== Proteins captured by a cysteine-reactive pyridoxal probe P2 (50 µM) in living Enterococcus faecalis V583 ==

Pyridoxal kinases phosphorylate pyridoxal, and in some of them a lid cysteine forms a hemithioacetal with the aldehyde. The probe mimics pyridoxal but carries an electrophilic trap that captures such cysteines covalently, plus an alkyne handle placed at a different position from probe P1. E. faecalis cells were treated with the probe or with DMSO, and labelled proteins were clicked to biotin and pulled down on avidin.

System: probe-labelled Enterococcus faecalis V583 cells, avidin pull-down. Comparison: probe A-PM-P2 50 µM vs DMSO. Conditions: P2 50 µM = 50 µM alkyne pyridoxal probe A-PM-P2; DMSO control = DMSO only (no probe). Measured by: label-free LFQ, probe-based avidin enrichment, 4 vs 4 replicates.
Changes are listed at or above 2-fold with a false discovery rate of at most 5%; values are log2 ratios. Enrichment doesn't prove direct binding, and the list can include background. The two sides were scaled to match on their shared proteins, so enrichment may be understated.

Of 683 proteins tested, 19 were enriched.

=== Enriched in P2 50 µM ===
EF_2701 (Acetyltransferase, GNAT family): +4.7, 4/4 agree; lpdA (Dihydrolipoyl dehydrogenase): +2.8, 4/4 agree; EF_3207 (tRNA-dihydrouridine synthase): +2.2, 4/4 agree; EF_1114 (HTH hxlR-type domain-containing protein): +2.2, 4/4 agree; EF_2656 (Flavoprotein family protein): +2.1, 4/4 agree; EF_0202 (pyridoxal kinase): +1.5, 4/4 agree; EF_2928 (tetrahydrofolate synthase): +1.4, 4/4 agree; EF_0770 (Thioredoxin-like fold domain-containing protein): +1.1, 4/4 agree; EF_1967 (UPF0340 protein EF_1967): +1.0, 4/4 agree.

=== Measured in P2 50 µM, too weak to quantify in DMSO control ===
EF_0241 (UPF0145 protein EF_0241): 4/4 replicates; EF_0940 (Folate family ECF transporter S component): 4/4 replicates; EF_2394 (ABC transporter, ATP-binding protein): 4/4 replicates; kdpD (histidine kinase): 4/4 replicates; acpS (Holo-[acyl-carrier-protein] synthase): 4/4 replicates; thiI (Probable tRNA sulfurtransferase): 4/4 replicates; citC ([Citrate [pro-3S]-lyase] ligase): 4/4 replicates; EF_1259 (Hydrolase, haloacid dehalogenase-like family): 4/4 replicates; EF_0252 (N-acetylmuramoyl-L-alanine amidase, family 4): 4/4 replicates; EF_0859 (Cation efflux family protein): 4/4 replicates.

Most are enrichment values relative to a no-probe pull-down; nine proteins were detected only with the probe. A GNAT-family acetyltransferase is the strongest hit by fold change, followed by dihydrolipoyl dehydrogenase. Pyridoxal kinase EF_0202 is enriched about 3-fold.